Secreted midbody remnants versus whole-cell lysate of human SW620 colorectal cancer cells [1-218 of 875]

Midbody remnants are membrane-bound leftovers of the intercellular bridge that joins two daughter cells at the end of cell division, and they can be released into the medium. Secreted midbody remnants were isolated from the medium of SW620 metastatic colorectal adenocarcinoma cells by centrifugation and density separation, and compared with whole-cell lysate.

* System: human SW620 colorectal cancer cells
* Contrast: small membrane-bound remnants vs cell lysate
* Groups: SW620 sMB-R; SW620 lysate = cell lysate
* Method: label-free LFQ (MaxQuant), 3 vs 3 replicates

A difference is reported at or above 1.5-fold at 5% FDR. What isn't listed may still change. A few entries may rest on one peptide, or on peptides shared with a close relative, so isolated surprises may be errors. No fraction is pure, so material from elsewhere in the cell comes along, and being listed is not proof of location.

Of 1437 proteins compared, 464 were higher and 411 lower in “SW620 sMB-R” than in “SW620 lysate”.

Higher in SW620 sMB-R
* RACGAP1 Rac GTPase-activating protein 1: 3700-fold, q=1e-05
* CIT Citron Rho-interacting kinase: 1100-fold, q=1e-05
* MYO1D Unconventional myosin-Id: 120-fold, q=0.0002
* MYO18A Unconventional myosin-XVIIIa: 110-fold, q=1e-05
* MYO1C Unconventional myosin-Ic: 81-fold, q=5e-05
* SLC4A7 Anion exchange protein: 71-fold, q=6e-05
* ITGA6 Integrin alpha-6: 56-fold, q=0.0001
* GNAS Guanine nucleotide-binding protein G(s) subunit alpha isoforms XLas: 48-fold, q=0.0007
* CYFIP1 Cytoplasmic FMR1-interacting protein 1: 43-fold, q=1e-05
* ANO1 Anoctamin-1: 42-fold, q=0.0002
* GNA13 Guanine nucleotide-binding protein subunit alpha-13: 39-fold, q=0.0008
* ITGB4 Integrin beta-4: 37-fold, q=6e-05
* PLK1 Serine/threonine-protein kinase PLK1: 35-fold, q=0.0002
* EPHA2 Ephrin type-A receptor 2: 34-fold, q=4e-05
* CDCP1 CUB domain-containing protein 1: 34-fold, q=4e-05
* MYO6 Unconventional myosin-VI: 34-fold, q=0.0002
* KIF4A Chromosome-associated kinesin KIF4A: 32-fold, q=4e-05
* NCKAP1 Nck-associated protein 1: 28-fold, q=0.0005
* LCK Tyrosine-protein kinase Lck: 28-fold, q=0.0009
* NIBAN2 Protein Niban 2: 26-fold, q=4e-05
* EHD4 EH domain-containing protein 4: 23-fold, q=0.0009
* SDCBP Syntenin-1: 22-fold, q=0.0002
* LLGL2 Lethal(2) giant larvae protein homolog 2: 22-fold, q=9e-05
* SCRIB Protein scribble homolog: 21-fold, q=0.004
* CMIP C-Maf-inducing protein: 21-fold, q=0.0005
* ITGB1 Integrin beta-1: 21-fold, q=0.0005
* VAT1 Synaptic vesicle membrane protein VAT-1 homolog: 16-fold, q=0.002
* UBR4 E3 ubiquitin-protein ligase UBR4: 16-fold, q=6e-05
* EHD1 EH domain-containing protein 1: 16-fold, q=0.0008
* YES1 Tyrosine-protein kinase (EC 2.7.10.2): 15-fold, q=0.0003
* ANXA6 Annexin A6: 14-fold, q=0.0001
* ATP1B1 Sodium/potassium-transporting ATPase subunit beta-1: 14-fold, q=0.0006
* DLG1 Disks large homolog 1: 14-fold, q=0.008
* RP2 Protein XRP2: 12-fold, q=0.001
* ARF6 ADP-ribosylation factor 6: 12-fold, q=5e-05
* MYO1B Unconventional myosin-Ib: 12-fold, q=0.0006
* CD9 Tetraspanin: 11-fold, q=0.0005
* ARPC5L Actin-related protein 2/3 complex subunit 5-like protein: 11-fold, q=0.006
* SLC2A1 Solute carrier family 2, facilitated glucose transporter member 1: 11-fold, q=7e-05
* SLC2A3 Solute carrier family 2, facilitated glucose transporter member 3: 11-fold, q=0.008
* RALB Ras-related protein Ral-B: 11-fold, q=0.0006
* DDAH2 Putative hydrolase DDAH2: 10-fold, q=0.003
* B2M Beta-2-microglobulin: 10-fold, q=0.001
* ANLN Anillin: 9.6-fold, q=0.0004
* HLA-A HLA class I histocompatibility antigen, A alpha chain: 9.5-fold, q=0.0007
* GNAI3 Guanine nucleotide-binding protein G(i) subunit alpha-3: 9.2-fold, q=0.001
* ARPC1A Actin-related protein 2/3 complex subunit 1A: 9-fold, q=0.0004
* GNB1 Guanine nucleotide-binding protein G(I)/G(S)/G(T) subunit beta-1: 8.6-fold, q=0.001
* FYN Tyrosine-protein kinase Fyn: 8.4-fold, q=0.001
* GNB2 Guanine nucleotide-binding protein G(I)/G(S)/G(T) subunit beta-2: 8.1-fold, q=0.002
* PKP3 Plakophilin-3: 8-fold, q=0.0002
* EPS8L2 Epidermal growth factor receptor kinase substrate 8-like protein 2: 7.5-fold, q=0.001
* EPCAM Epithelial cell adhesion molecule: 7.3-fold, q=0.002
* SLC12A7 Solute carrier family 12 member 7: 7.3-fold, q=0.0001

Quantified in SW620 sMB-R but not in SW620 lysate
* KIF14 Kinesin-like protein KIF14: 3/3 replicates
* PRC1 Protein regulator of cytokinesis 1: 3/3 replicates
* PLP2 Proteolipid protein 2: 3/3 replicates
* RRAS Ras-related protein R-Ras: 3/3 replicates
* NDRG1 Protein NDRG1: 3/3 replicates
* ITGA2 Integrin alpha-2: 3/3 replicates
* EPS8 Epidermal growth factor receptor kinase substrate 8: 3/3 replicates
* AHCYL1 S-adenosylhomocysteine hydrolase-like protein 1: 3/3 replicates
* PLXNB2 Plexin-B2: 3/3 replicates
* TRAF5 TNF receptor-associated factor 5: 3/3 replicates
* ADGRE5 Adhesion G protein-coupled receptor E5: 3/3 replicates
* KIF2A Kinesin-like protein KIF2A: 3/3 replicates
* NOTUM Palmitoleoyl-protein carboxylesterase NOTUM: 3/3 replicates
* ITGAV Integrin alpha-V: 3/3 replicates
* LSR Lipolysis-stimulated lipoprotein receptor: 3/3 replicates
* POTEE POTE ankyrin domain family member E: 3/3 replicates
* FMNL2 Formin-like protein 2: 3/3 replicates
* ERBIN Erbin: 3/3 replicates
* RAB5B Ras-related protein Rab-5B: 3/3 replicates
* RAP2C Ras-related protein Rap-2c: 3/3 replicates
* BAIAP2L1 BAR/IMD domain-containing adapter protein 2-like 1: 3/3 replicates
* ARHGAP17 Rho GTPase-activating protein 17: 3/3 replicates
* PTPRA Receptor-type tyrosine-protein phosphatase alpha: 3/3 replicates
* PLXND1 Plexin-D1: 3/3 replicates
* DYNC2H1 Cytoplasmic dynein 2 heavy chain 1: 3/3 replicates
* F11R Junctional adhesion molecule A: 3/3 replicates
* LIMA1 LIM domain and actin-binding protein 1: 3/3 replicates
* GNG12 Guanine nucleotide-binding protein G(I)/G(S)/G(O) subunit gamma-12: 3/3 replicates
* PTPRF Receptor-type tyrosine-protein phosphatase F: 3/3 replicates
* CLDN1 Claudin-1: 3/3 replicates
* CD276 CD276 antigen: 3/3 replicates
* ATP2B4 Plasma membrane calcium-transporting ATPase 4: 3/3 replicates
* MTOR Serine/threonine-protein kinase mTOR: 3/3 replicates
* SERPINE2 Glia-derived nexin: 3/3 replicates
* MARK2 Non-specific serine/threonine protein kinase (EC 2.7.11.1): 3/3 replicates
* MFGE8 Lactadherin: 3/3 replicates
* SEPT6 Septin 6, isoform CRA_b (Septin-6): 3/3 replicates
* HLA-B HLA class I histocompatibility antigen, B alpha chain: 3/3 replicates
* PLCD3 1-phosphatidylinositol 4,5-bisphosphate phosphodiesterase delta-3: 3/3 replicates
* TAX1BP3 Tax1-binding protein 3: 3/3 replicates
* LRRC57 Leucine-rich repeat-containing protein 57: 3/3 replicates
* TRIM23 E3 ubiquitin-protein ligase TRIM23: 3/3 replicates
* PTPRJ Receptor-type tyrosine-protein phosphatase eta: 3/3 replicates
* CLDN3 Claudin-3: 3/3 replicates
* RAB35 Ras-related protein Rab-35: 3/3 replicates
* LRRC8A Volume-regulated anion channel subunit LRRC8A: 3/3 replicates
* ITGA5 Integrin alpha-5: 3/3 replicates
* STXBP2 Syntaxin-binding protein 2: 3/3 replicates
* CEMIP2 Cell surface hyaluronidase CEMIP2: 3/3 replicates
* ACSS2 Acetyl-coenzyme A synthetase, cytoplasmic: 3/3 replicates
* FERMT1 Fermitin family homolog 1: 3/3 replicates
* SLC30A1 Proton-coupled zinc antiporter SLC30A1: 3/3 replicates
* FARP1 FERM, RhoGEF and pleckstrin domain-containing protein 1: 3/3 replicates
* PLSCR3 Phospholipid scramblase 3: 3/3 replicates
* CDC42BPB Serine/threonine-protein kinase MRCK beta: 3/3 replicates

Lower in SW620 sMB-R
* MATR3 Matrin-3: 210-fold, q=1e-05
* HMGB1 High mobility group protein B1: 140-fold, q=0.002
* LMNA Prelamin-A/C: 130-fold, q=4e-05
* PARP1 Poly [ADP-ribose] polymerase 1: 99-fold, q=8e-05
* ALDH18A1 Delta-1-pyrroline-5-carboxylate synthase: 96-fold, q=1e-05
* MCM3 DNA replication licensing factor MCM3: 65-fold, q=4e-05
* NONO Non-POU domain-containing octamer-binding protein: 58-fold, q=4e-05
* MCM7 DNA replication licensing factor MCM7: 58-fold, q=4e-05
* SF3B2 Splicing factor 3B subunit 2: 53-fold, q=7e-05
* DDX21 Nucleolar RNA helicase 2: 47-fold, q=0.0002
* TRIM28 Transcription intermediary factor 1-beta: 42-fold, q=0.0002
* MCM2 DNA replication licensing factor MCM2: 40-fold, q=5e-05
* EFTUD2 116 kDa U5 small nuclear ribonucleoprotein component: 37-fold, q=4e-05
* FBL rRNA 2'-O-methyltransferase fibrillarin: 31-fold, q=0.0006
* CBX3 Chromobox protein homolog 3: 31-fold, q=0.0001
* VIM Vimentin: 30-fold, q=0.004
* DUT Deoxyuridine 5'-triphosphate nucleotidohydrolase, mitochondrial: 29-fold, q=0.0002
* PRPF8 Pre-mRNA-processing-splicing factor 8: 27-fold, q=0.004
* NNT NAD(P) transhydrogenase, mitochondrial: 27-fold, q=4e-05
* TOP1 DNA topoisomerase 1: 27-fold, q=0.005
* HSPE1 10 kDa heat shock protein, mitochondrial: 26-fold, q=1e-05
* HNRNPM Heterogeneous nuclear ribonucleoprotein M: 26-fold, q=1e-05
* LRPPRC Leucine-rich PPR motif-containing protein, mitochondrial: 26-fold, q=6e-05
* ANP32B Acidic leucine-rich nuclear phosphoprotein 32 family member B: 22-fold, q=0.0003
* GTF2I General transcription factor II-I: 22-fold, q=1e-05
* IMMT MICOS complex subunit MIC60: 22-fold, q=0.0002
* FUBP1 Far upstream element-binding protein 1: 21-fold, q=4e-05
* TMPO Lamina-associated polypeptide 2, isoforms beta/gamma: 18-fold, q=0.0008
* NCL Nucleolin: 18-fold, q=1e-05
* TOP2A DNA topoisomerase 2-alpha: 18-fold, q=0.0002
* H1-5 Histone H1.5: 17-fold, q=0.0008
* SNRPN Small nuclear ribonucleoprotein-associated protein N: 17-fold, q=0.008
* HADHA Trifunctional enzyme subunit alpha, mitochondrial: 17-fold, q=0.001
* KHDRBS1 KH domain-containing, RNA-binding, signal transduction-associated protein 1: 17-fold, q=9e-05
* DDX5 Probable ATP-dependent RNA helicase DDX5: 16-fold, q=5e-05
* SSB Lupus La protein: 14-fold, q=0.002
* HNRNPU Heterogeneous nuclear ribonucleoprotein U: 14-fold, q=1e-05
* SFPQ Splicing factor, proline- and glutamine-rich: 13-fold, q=5e-05
* SUPT16H FACT complex subunit SPT16: 13-fold, q=0.0007
* PRDX3 Thioredoxin-dependent peroxide reductase, mitochondrial: 12-fold, q=0.005
* HNRNPA0 Heterogeneous nuclear ribonucleoprotein A0: 11-fold, q=0.002
* RAD23B UV excision repair protein RAD23 homolog B: 11-fold, q=0.0002
* SSRP1 FACT complex subunit SSRP1: 10-fold, q=0.0008
* NPM1 Nucleophosmin: 10-fold, q=0.01
* PRKDC DNA-dependent protein kinase catalytic subunit: 10-fold, q=0.0004
* HNRNPUL2 Heterogeneous nuclear ribonucleoprotein U-like protein 2: 10-fold, q=0.002
* ALYREF THO complex subunit 4: 9-fold, q=0.0006
* MCM5 DNA replication licensing factor MCM5: 8.7-fold, q=0.003
* APEX1 DNA repair nuclease/redox regulator APEX1: 8.4-fold, q=0.01
* CAPRIN1 Caprin-1: 8.4-fold, q=0.004
* RBMX RNA-binding motif protein, X chromosome: 8.4-fold, q=0.001
* KHSRP Far upstream element-binding protein 2: 8.1-fold, q=0.0004
* TFAM Transcription factor A, mitochondrial: 8.1-fold, q=0.001
* U2AF2 Splicing factor U2AF 65 kDa subunit: 8-fold, q=0.0005

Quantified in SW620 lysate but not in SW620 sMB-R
* SNRNP200 U5 small nuclear ribonucleoprotein 200 kDa helicase: 3/3 replicates
* MCM6 DNA replication licensing factor MCM6: 3/3 replicates
* MCM4 DNA replication licensing factor MCM4: 3/3 replicates
* NASP Nuclear autoantigenic sperm protein: 3/3 replicates
* NUP205 Nuclear pore complex protein Nup205: 3/3 replicates
* NAT10 RNA cytidine acetyltransferase: 3/3 replicates
* CHD4 Chromodomain-helicase-DNA-binding protein 4: 3/3 replicates
* MTHFD1L Monofunctional C1-tetrahydrofolate synthase, mitochondrial: 3/3 replicates
* TPR Nucleoprotein TPR: 3/3 replicates
* SF3A1 Splicing factor 3A subunit 1: 3/3 replicates
* XRN2 5'-3' exoribonuclease 2: 3/3 replicates
* MAP4 Microtubule-associated protein 4: 3/3 replicates
* NOP58 Nucleolar protein 58: 3/3 replicates
* RSL1D1 Ribosomal L1 domain-containing protein 1: 3/3 replicates
* MT-CO2 Cytochrome c oxidase subunit 2: 3/3 replicates
* RBM14 RNA-binding protein 14: 3/3 replicates
* NOP56 Nucleolar protein 56: 3/3 replicates
* SUMO2 Small ubiquitin-related modifier 2: 3/3 replicates
* LMNB2 Lamin-B2: 3/3 replicates
* NOP2 28S rRNA (cytosine(4447)-C(5))-methyltransferase: 3/3 replicates
* DEK Protein DEK: 3/3 replicates
* BCLAF1 Bcl-2-associated transcription factor 1: 3/3 replicates
* SAFB Scaffold attachment factor B1: 3/3 replicates
* SARNP SAP domain-containing ribonucleoprotein: 3/3 replicates
* TOP2B DNA topoisomerase 2 (EC 5.99.1.3): 3/3 replicates
* SRRT Serrate RNA effector molecule homolog: 3/3 replicates
* HNRNPUL1 Heterogeneous nuclear ribonucleoprotein U-like protein 1: 3/3 replicates
* SF1 Splicing factor 1: 3/3 replicates
* RECQL ATP-dependent DNA helicase Q1: 3/3 replicates
* RBM39 RNA-binding protein 39: 3/3 replicates
* PPM1G Protein phosphatase 1G: 3/3 replicates
* RPA1 Replication protein A 70 kDa DNA-binding subunit: 3/3 replicates
* RBM3 RNA-binding protein 3: 3/3 replicates
* ACIN1 Apoptotic chromatin condensation inducer in the nucleus: 3/3 replicates
* BRIX1 Ribosome biogenesis protein BRX1 homolog: 3/3 replicates
* MYBBP1A Myb-binding protein 1A: 3/3 replicates
* NSUN2 RNA cytosine C(5)-methyltransferase NSUN2: 3/3 replicates
* GLS Glutaminase kidney isoform, mitochondrial: 3/3 replicates
* SF3A3 Splicing factor 3A subunit 3: 3/3 replicates
* ATAD3A ATPase family AAA domain-containing protein 3A: 3/3 replicates
* MRTO4 mRNA turnover protein 4 homolog: 3/3 replicates
* SMC1A Structural maintenance of chromosomes protein 1A: 3/3 replicates
* NUP210 Nuclear pore membrane glycoprotein 210: 3/3 replicates
* HADHB Trifunctional enzyme subunit beta, mitochondrial: 3/3 replicates
* SMC2 Structural maintenance of chromosomes protein 2: 3/3 replicates
* HDAC2 Histone deacetylase 2: 3/3 replicates
* SNU13 NHP2-like protein 1: 3/3 replicates
* MCCC2 Methylcrotonoyl-CoA carboxylase beta chain, mitochondrial: 3/3 replicates
* CBX5 Chromobox protein homolog 5: 3/3 replicates
* CPSF6 Cleavage and polyadenylation-specificity factor subunit 6: 3/3 replicates
* HMGB3 High mobility group protein B3: 3/3 replicates
* DDX42 ATP-dependent RNA helicase DDX42: 3/3 replicates
* SMARCC2 SWI/SNF complex subunit SMARCC2: 3/3 replicates
* HAT1 Histone acetyltransferase type B catalytic subunit: 3/3 replicates
* DLAT Acetyltransferase component of pyruvate dehydrogenase complex (EC 2.3.1.12): 3/3 replicates

RACGAP1 and citron kinase head the list. They are joined by other cytokinesis proteins: PLK1 and KIF4A are higher in the remnants, while KIF14, PRC1, CEP55 and KIF2A were detected only there. The depleted side is dominated by nuclear machinery, including MCM replication licensing proteins, nuclear pore proteins, nucleolar proteins and splicing factors.